**HIP1R, Huntingtin interacting protein 1 related in Canis lupus**

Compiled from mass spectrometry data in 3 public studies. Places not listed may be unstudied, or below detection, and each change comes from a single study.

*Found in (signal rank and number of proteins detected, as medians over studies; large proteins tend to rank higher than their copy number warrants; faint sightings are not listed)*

- mammary tumor | no. 570 of 2000 (1 study)
- endothelial colony-forming cells | no. 1300 of 7200 (1 study)

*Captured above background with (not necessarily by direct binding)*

- anti-GFP pull-downs from MDCK-C7 cells expressing tagged human claudins or GFP | claudin 10b pull-down vs GFP alone | quantified only in Claudin 10b (n=4)